**ZMO0145 (Peptidase M28) in Zymomonas mobilis**

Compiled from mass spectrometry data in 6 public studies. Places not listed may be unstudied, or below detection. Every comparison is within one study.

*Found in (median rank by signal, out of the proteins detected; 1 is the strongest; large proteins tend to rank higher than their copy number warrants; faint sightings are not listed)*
cultured cells  no. 740 of 1500 (6 studies, 410 to 1000)

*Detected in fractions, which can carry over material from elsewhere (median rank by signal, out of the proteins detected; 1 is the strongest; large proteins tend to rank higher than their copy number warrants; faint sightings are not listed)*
cultured cells, culture medium  no. 310 of 1200 (1 study)

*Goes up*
cellobiose-adapted growth vs glucose growth [cell pellets of Zymomonas mobilis ZM4 expressing Caulobacter crescentus glycosyl hydrolase GH3]: 3× (n=3)
minimal vs rich medium, anaerobic, growth phase [Zymomonas mobilis ZM4 cells grown in minimal medium with glucose vs Zymomonas mobilis ZM4 cells grown in rich medium with glucose]: 3.9× (n=3)
minimal vs rich medium, anaerobic, stationary phase [Zymomonas mobilis ZM4 cells grown in minimal medium with glucose vs Zymomonas mobilis ZM4 cells grown in rich medium with glucose]: 4.3× (n=3)
0.3 M ethanol vs untreated minimal medium [Zymomonas mobilis ZM4 cultures grown anaerobically]: 1.7× (n=3)
0.6 M ethanol vs untreated minimal medium [Zymomonas mobilis ZM4 cultures grown anaerobically]: 1.5× (n=3)

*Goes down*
lignocellulose-derived inhibitors vs none, mid-glucose phase [xylose-utilizing Zymomonas mobilis 2032 cells fermenting synthetic hydrolysate]: 1.6× (n=3)
aerobic vs anaerobic growth, rich medium, growth phase [Zymomonas mobilis ZM4 cells grown in rich medium with glucose]: 2.1× (n=3)
aerobic vs anaerobic growth, rich medium, stationary phase [Zymomonas mobilis ZM4 cells grown in rich medium with glucose]: 1.8× (n=3)
50% hydrolysate vs minimal medium [Zymomonas mobilis ZM4 cultures grown anaerobically]: 3.8× (n=3)
100% hydrolysate vs minimal medium [Zymomonas mobilis ZM4 cultures grown anaerobically]: 5.4× (n=3)
0.15 M isobutanol vs untreated minimal medium [Zymomonas mobilis ZM4 cultures grown anaerobically]: 2.9× (n=4)